## Neurospora crassa Inhibitor I9 domain-containing protein (NCU16822)

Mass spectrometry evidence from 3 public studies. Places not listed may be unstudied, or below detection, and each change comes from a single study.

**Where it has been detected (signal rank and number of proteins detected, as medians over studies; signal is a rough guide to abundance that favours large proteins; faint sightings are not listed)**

  cultured cells	#990 of 3200 (2 studies, 590 to 1400)
  mycelium	#1600 of 3600 (1 study)
  conidia	#1700 of 3600 (1 study)